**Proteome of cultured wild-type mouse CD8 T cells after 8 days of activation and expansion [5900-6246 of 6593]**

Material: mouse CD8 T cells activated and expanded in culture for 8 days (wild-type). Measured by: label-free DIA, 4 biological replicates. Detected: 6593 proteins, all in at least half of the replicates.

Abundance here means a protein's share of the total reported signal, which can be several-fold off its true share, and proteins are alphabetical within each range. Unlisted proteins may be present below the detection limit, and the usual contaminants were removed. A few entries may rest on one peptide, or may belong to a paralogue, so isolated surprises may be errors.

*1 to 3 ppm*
Symbol	Description
Abca2	ATP-binding cassette sub-family A member 2
Abl1	Tyrosine-protein kinase ABL1
Abl2	Tyrosine-protein kinase ABL2
Actg1	Actin, cytoplasmic 2
Adprm	Manganese-dependent ADP-ribose/CDP-alcohol diphosphatase
Aggf1	Angiogenic factor with G patch and FHA domains 1
Aldh6a1	Methylmalonate-semialdehyde/malonate-semialdehyde dehydrogenase [acylating], mitochondrial
Anapc10	Anaphase-promoting complex subunit 10
Ankh	Mineralization regulator ANKH
Antxr2	Anthrax toxin receptor 2
Anxa3	Annexin A3
Arfip2	Arfaptin-2
Arid5b	AT-rich interactive domain-containing protein 5B
Ark2n	Protein ARK2N
Arl15	ADP-ribosylation factor-like protein 15
Arln	Sarcoplasmic/endoplasmic reticulum calcium ATPase regulator ARLN
Arnt	Aryl hydrocarbon receptor nuclear translocator
Arrb1	Beta-arrestin-1
Asap1	Arf-GAP with SH3 domain, ANK repeat and PH domain-containing protein 1
Atg13	Autophagy-related protein 13
Atg16l2	Protein Atg16l2
Atg2b	Autophagy-related protein 2 homolog B
Atpaf1	ATP synthase mitochondrial F1 complex assembly factor 1
Atpaf2	ATP synthase mitochondrial F1 complex assembly factor 2
Atrip	ATR-interacting protein
B3galnt2	UDP-GalNAc:beta-1,3-N-acetylgalactosaminyltransferase 2
Bag3	BAG family molecular chaperone regulator 3
Bard1	BRCA1-associated RING domain protein 1
Blm	RecQ-like DNA helicase BLM
Bola3	BolA-like protein 3
Bspry	B box and SPRY domain-containing protein
Cacul1	CDK2-associated and cullin domain-containing protein 1
Camkk2	Calcium/calmodulin-dependent protein kinase kinase 2
Capn7	Calpain-7
Cbx2	Chromobox protein homolog 2
Cbx6	Chromobox protein homolog 6
Ccdc102a	Coiled-coil domain-containing protein 102A
Ccdc69	Coiled-coil domain-containing protein 69
Ccn3	CCN family member 3
Ccndbp1	Cyclin-D1-binding protein 1
Ccnt2	Cyclin-T2
Ccp110	Centriolar coiled-coil protein of 110 kDa
Cdc45	Cell division control protein 45 homolog
Cdc7	Cell division cycle 7-related protein kinase
Cdyl2	Chromodomain Y-like protein 2
Cebpzos	Protein CEBPZOS
Cenpl	Centromere protein L
Cenpn	Centromere protein N
Cenpq	Centromere protein Q
Cep170b	Centrosomal protein of 170 kDa protein B
Cep63	Centrosomal protein of 63 kDa
Cep68	Centrosomal protein of 68 kDa
Cfap418	Cilia- and flagella-associated protein 418
Chmp7	Charged multivesicular body protein 7
Ciao3	Cytosolic iron-sulfur assembly component 3
Cnn3	Calponin-3
Cnr2	Cannabinoid receptor 2
Coil	Coilin
Crbn	Protein cereblon
Crls1	Cardiolipin synthase (CMP-forming)
Csnk1g2/Csnk1g3	Casein kinase I isoform gamma-2
Csnk1g3	Casein kinase I isoform gamma-3
Cxcr4	C-X-C chemokine receptor type 4
Cyp2s1	Cytochrome P450 2S1
Dcp2	m7GpppN-mRNA hydrolase
Ddhd2	Triacylglycerol hydrolase DDHD2
Dennd11	DENN domain-containing protein 11
Dgat1	Diacylglycerol O-acyltransferase 1
Dip2a	Disco-interacting protein 2 homolog A
Dmac2	Distal membrane-arm assembly complex protein 2
Dnajb12	DnaJ homolog subfamily B member 12
Dnajc16	DnaJ homolog subfamily C member 16
Dus1l	tRNA-dihydrouridine(16/17) synthase [NAD(P)(+)]-like
Dusp3	Dual specificity protein phosphatase 3
Dxo	Decapping and exoribonuclease protein
E2f8	Transcription factor E2F8
Ect2	Protein ECT2
Eef1a2	Elongation factor 1-alpha 2
Entpd7	Ectonucleoside triphosphate diphosphohydrolase 7
Eola1	Protein EOLA1
Epc2	Enhancer of polycomb homolog 2
Epha3	Ephrin type-A receptor 3
Ercc6	DNA excision repair protein ERCC-6
Erlin1	Erlin-1
Espn	Espin
F2rl3	Proteinase-activated receptor 4
Faap100	Fanconi anemia core complex-associated protein 100
Fam221a	Protein FAM221A
Fam234b	Protein FAM234B
Fastkd2	FAST kinase domain-containing protein 2, mitochondrial
Fbxo33	F-box only protein 33
Fbxo5	F-box only protein 5
Fem1al/Fem1aa	Protein fem-1 homolog A-like
Fhip1b	FHF complex subunit HOOK-interacting protein 1B
Fsd1l	FSD1-like protein
Fzr1	Fizzy-related protein homolog
Galnt6	Polypeptide N-acetylgalactosaminyltransferase 6
Gata3	Trans-acting T-cell-specific transcription factor GATA-3
Gatm	Glycine amidinotransferase, mitochondrial
Gem	GTP-binding protein GEM
Gfi1	Zinc finger protein Gfi-1
Glmp	Glycosylated lysosomal membrane protein
Gnaq	Guanine nucleotide-binding protein G(q) subunit alpha
Golga1	Golgin subfamily A member 1
Gon4l	GON-4-like protein
Gorasp1	Golgi reassembly-stacking protein 1
Gpbp1	Vasculin
Gpbp1l1	Vasculin-like protein 1
Gpr107	Protein GPR107
Gpsm1	G-protein-signaling modulator 1
Gskip	GSK3B-interacting protein
Gtf2h1	General transcription factor IIH subunit 1
Gtf2h3	General transcription factor IIH subunit 3
Gtpbp8	GTP-binding protein 8
Haghl	Hydroxyacylglutathione hydrolase-like protein
Hdac8	Histone deacetylase 8
Herpud1	Homocysteine-responsive endoplasmic reticulum-resident ubiquitin-like domain member 1 protein
Hide1	Protein HIDE1
Homer3	Homer protein homolog 3
Hps1	BLOC-3 complex member HPS1
Hps3	BLOC-2 complex member HPS3
Hrob	Homologous recombination OB-fold protein
Ice2	Little elongation complex subunit 2
Il21r	Interleukin-21 receptor
Ing5	Inhibitor of growth protein 5
Inpp5f	Phosphatidylinositide phosphatase SAC2
Ipp	Actin-binding protein IPP
Iqsec1	IQ motif and SEC7 domain-containing protein 1
Irak2	Interleukin-1 receptor-associated kinase-like 2
Isoc2b	Isochorismatase domain-containing protein 2B
Itfg1	T-cell immunomodulatory protein
Itgb3bp	Centromere protein R
Itm2a	Integral membrane protein 2A
Itprip	Inositol 1,4,5-trisphosphate receptor-interacting protein
Kbtbd4	Kelch repeat and BTB domain-containing protein 4
Kcna2	Potassium voltage-gated channel subfamily A member 2
Kdelr3/Kdelr1/Kdelr2	ER lumen protein-retaining receptor 3
Klhl9	Kelch-like protein 9
Kmt2e	Inactive histone-lysine N-methyltransferase 2E
Kptn	KICSTOR complex protein kaptin
L3mbtl3	Lethal(3)malignant brain tumor-like protein 3
Lama1/Lama2	Laminin subunit alpha-1
Leng1	Leukocyte receptor cluster member 1 homolog
Lgalsl	Galectin-related protein
Lmo4	LIM domain transcription factor LMO4
Lrrc14	Leucine-rich repeat-containing protein 14
Lrrfip2	Leucine-rich repeat flightless-interacting protein 2
Maf1	Repressor of RNA polymerase III transcription MAF1 homolog
Man2a2	Alpha-mannosidase 2x
Map2k5	Dual specificity mitogen-activated protein kinase kinase 5
Map3k1	Mitogen-activated protein kinase kinase kinase 1
Map3k3	Mitogen-activated protein kinase kinase kinase 3
Mastl	Serine/threonine-protein kinase greatwall
Mbip	MAP3K12-binding inhibitory protein 1
Mcm10	Protein MCM10 homolog
Med13	Mediator of RNA polymerase II transcription subunit 13
Med29	Mediator of RNA polymerase II transcription subunit 29
Med31	Mediator of RNA polymerase II transcription subunit 31
Med9	Mediator of RNA polymerase II transcription subunit 9
Melk	Maternal embryonic leucine zipper kinase
Mettl6	tRNA N(3)-cytidine methyltransferase METTL6
Micu2	Calcium uptake protein 2, mitochondrial
Mindy2	Ubiquitin carboxyl-terminal hydrolase MINDY-2
Mis18a	Protein Mis18-alpha
Mocs2	Molybdopterin synthase catalytic subunit
Mpp7	MAGUK p55 subfamily member 7
Mprip	Myosin phosphatase Rho-interacting protein
Mrm2	rRNA methyltransferase 2, mitochondrial
Mrs2	Magnesium transporter MRS2 homolog, mitochondrial
Msl3	MSL complex subunit 3
mt-Nd2	NADH-ubiquinone oxidoreductase chain 2
Mterf1b/Mterf1a	Transcription termination factor 1b, mitochondrial
Myo6	Unconventional myosin-VI
N4bp2l2	NEDD4-binding protein 2-like 2
Nabp2	SOSS complex subunit B1
Ncf2	Neutrophil cytosol factor 2
Nckipsd	NCK-interacting protein with SH3 domain
Nfx1	Transcriptional repressor NF-X1
Nme4	Nucleoside diphosphate kinase, mitochondrial
Nme6	Nucleoside diphosphate kinase 6
Nopchap1	NOP protein chaperone 1
Npat	Protein NPAT
Nubpl	Iron-sulfur cluster transfer protein NUBPL
Nudt19	Acyl-coenzyme A diphosphatase NUDT19
Ofd1	Centriole and centriolar satellite protein OFD1
Ogfod1	Prolyl 3-hydroxylase OGFOD1
Ogfod3	2-oxoglutarate and iron-dependent oxygenase domain-containing protein 3
Orai2	Protein orai-2
P3h1	Prolyl 3-hydroxylase 1
Pacc1	Proton-activated chloride channel
Pank1	Pantothenate kinase 1
Papolg	Poly(A) polymerase gamma
Paxx	Protein PAXX
Pbx2	Pre-B-cell leukemia transcription factor 2
Pde7a	High affinity 3',5'-cyclic-AMP phosphodiesterase 7A
Pdrg1	p53 and DNA damage-regulated protein 1
Per1	Period circadian protein homolog 1
Pex13	Peroxisomal membrane protein PEX13
Pex7	Peroxisomal targeting signal 2 receptor
Pglyrp2	N-acetylmuramoyl-L-alanine amidase
Phf12	PHD finger protein 12
Pigm	GPI alpha-1,4-mannosyltransferase I, catalytic subunit
Pigp	Phosphatidylinositol N-acetylglucosaminyltransferase subunit P
Plcb3	1-phosphatidylinositol 4,5-bisphosphate phosphodiesterase beta-3
Pmfbp1	Polyamine-modulated factor 1-binding protein 1
Pofut2	GDP-fucose protein O-fucosyltransferase 2
Poglut2	Protein O-glucosyltransferase 2
Polr3e	DNA-directed RNA polymerase III subunit RPC5
Polr3h	DNA-directed RNA polymerase III subunit RPC8
Pon3	Serum paraoxonase/lactonase 3
Pop5	Ribonuclease P/MRP protein subunit POP5
Pot1	Protection of telomeres protein 1
Ppm1d	Protein phosphatase 1D
Prdm10	PR domain zinc finger protein 10
Prkci	Protein kinase C iota type
Pyurf	Protein preY, mitochondrial
Q5EBG8	Uncharacterized protein C1orf50 homolog
Rab2b	Ras-related protein Rab-2B
Rab33b	Ras-related protein Rab-33B
Rab5if	GEL complex subunit OPTI
Rad54l	DNA repair and recombination protein RAD54-like
Rad54l2	Helicase ARIP4
Rad9a	Cell cycle checkpoint control protein RAD9A
Rap2a	Ras-related protein Rap-2a
Rb1cc1	RB1-inducible coiled-coil protein 1
Rbis	Ribosomal biogenesis factor
Rcc1l	RCC1-like G exchanging factor-like protein
Relch	RAB11-binding protein RELCH
Relt	Tumor necrosis factor receptor superfamily member 19L
Rhbdf2	Inactive rhomboid protein 2
Ric1	Guanine nucleotide exchange factor subunit RIC1
Rnf149	E3 ubiquitin-protein ligase RNF149
Rnf166	E3 ubiquitin-protein ligase RNF166
Rnf170	E3 ubiquitin-protein ligase RNF170
Rnf25	E3 ubiquitin-protein ligase RNF25
Rnf34	E3 ubiquitin-protein ligase RNF34
Rreb1	Ras-responsive element-binding protein 1
Rrm2b	Ribonucleoside-diphosphate reductase subunit M2 B
Rundc3b	RUN domain-containing protein 3B
S1pr1	Sphingosine 1-phosphate receptor 1
Sccpdh	Saccharopine dehydrogenase-like oxidoreductase
Selenow	Selenoprotein W
Sem1	26S proteasome complex subunit SEM1
Serpini1	Neuroserpin
Sesn3	Sestrin-3
Setd1b	Histone-lysine N-methyltransferase SETD1B
Setdb2	Histone-lysine N-methyltransferase SETDB2
Sgo2a	Shugoshin 2A
Shkbp1	SH3KBP1-binding protein 1
Shpk	Sedoheptulokinase
Shprh	E3 ubiquitin-protein ligase SHPRH
Ska3	SKA complex subunit 3
Slain1	SLAIN motif-containing protein 1
Slc12a9	Solute carrier family 12 member 9
Slc14a1	Urea transporter 1
Slc19a1	Reduced folate transporter
Slc30a1	Proton-coupled zinc antiporter SLC30A1
Slc30a6	Zinc transporter 6
Slc35a2	UDP-galactose translocator
Slc35a3	UDP-N-acetylglucosamine transporter
Slc35f6	Solute carrier family 35 member F6
Slc38a9	Neutral amino acid transporter 9
Slc39a14	Metal cation symporter ZIP14
Slc4a7	Sodium bicarbonate cotransporter 3
Slc66a3	Solute carrier family 66 member 3
Slc9a7	Sodium/hydrogen exchanger 7
Slx4ip	Protein SLX4IP
Smim12	Small integral membrane protein 12
Smim29	Small integral membrane protein 29
Smyd4	Protein-lysine N-methyltransferase SMYD4
Sorbs1	Sorbin and SH3 domain-containing protein 1
Sp4	Transcription factor Sp4
Spata2l	Spermatogenesis-associated protein 2-like protein
Spdl1	Protein Spindly
Srr	Serine racemase
Ssh2	Protein phosphatase Slingshot homolog 2
Svbp	Small vasohibin-binding protein
Sytl3	Synaptotagmin-like protein 3
Taf1a	TATA box-binding protein-associated factor RNA polymerase I subunit A
Tango6	Transport and Golgi organization protein 6 homolog
Tatdn1	Deoxyribonuclease TATDN1
Tbc1d8b	TBC1 domain family member 8B
Tec	Tyrosine-protein kinase Tec
Tex2	Testis-expressed protein 2
Tfpt	TCF3 fusion partner homolog
Tm6sf1	Transmembrane 6 superfamily member 1
Tmem131	Transmembrane protein 131
Tmem143	Transmembrane protein 143
Tmem147	BOS complex subunit TMEM147
Tmem175	Endosomal/lysosomal proton channel TMEM175
Tnip2	TNFAIP3-interacting protein 2
Tnk2	Activated CDC42 kinase 1
Tnrc6a	Trinucleotide repeat-containing gene 6A protein
Tnrc6c	Trinucleotide repeat-containing gene 6C protein
Tns2	Tensin-2
Tor2a	Torsin-2A
Tprn	Taperin
Trappc2	Trafficking protein particle complex subunit 2
Triap1	TP53-regulated inhibitor of apoptosis 1
Trim30a	Tripartite motif-containing protein 30A
Trim32	E3 ubiquitin-protein ligase TRIM32
Trim41	E3 ubiquitin-protein ligase TRIM41
Trim9	E3 ubiquitin-protein ligase TRIM9
Triobp	TRIO and F-actin-binding protein
Trmt10a	tRNA methyltransferase 10 homolog A
Tspyl1	Testis-specific Y-encoded-like protein 1
Tsr3	18S rRNA aminocarboxypropyltransferase
Ttc14	Tetratricopeptide repeat protein 14
Ttc17	Tetratricopeptide repeat protein 17
Tti1	TELO2-interacting protein 1 homolog
Ttk	Dual specificity protein kinase TTK
Tulp3	Tubby-related protein 3
Tusc1	Tumor suppressor candidate gene 1 protein homolog
Txn2	Thioredoxin, mitochondrial
Tysnd1	Peroxisomal leader peptide-processing protease
Ubb/Ubc	Polyubiquitin-B
Ube2g1	Ubiquitin-conjugating enzyme E2 G1
Ubn1	Ubinuclein-1
Ubr3	E3 ubiquitin-protein ligase UBR3
Ubxn2b	UBX domain-containing protein 2B
Usp1	Ubiquitin carboxyl-terminal hydrolase 1
Usp28	Ubiquitin carboxyl-terminal hydrolase 28
Vamp2	Vesicle-associated membrane protein 2
Vangl1	Vang-like protein 1
Vgll4	Transcription cofactor vestigial-like protein 4
Vhl	von Hippel-Lindau disease tumor suppressor
Vkorc1l1	Vitamin K epoxide reductase complex subunit 1-like protein 1
Vps37c	Vacuolar protein sorting-associated protein 37C
Wdr53	WD repeat-containing protein 53
Wdr59	GATOR2 complex protein WDR59
Wdr90	WD repeat-containing protein 90
Wls	Protein wntless homolog
Wrn	Bifunctional 3'-5' exonuclease/ATP-dependent helicase WRN
Wwox	WW domain-containing oxidoreductase
Xpa	DNA repair protein complementing XP-A cells homolog
Ydjc	Carbohydrate deacetylase
Zbtb14	Zinc finger and BTB domain-containing protein 14
Zbtb17	Zinc finger and BTB domain-containing protein 17
Zc3hav1l	Zinc finger CCCH-type antiviral protein 1-like
Zcchc2	Zinc finger CCHC domain-containing protein 2
Zfand5	AN1-type zinc finger protein 5
Zfyve26	Zinc finger FYVE domain-containing protein 26
Zfyve27	Protrudin
Zhx3	Zinc fingers and homeoboxes protein 3
Znf219	Zinc finger protein 219
Znf414	Zinc finger protein 414
Zscan26	Zinc finger and SCAN domain-containing protein 26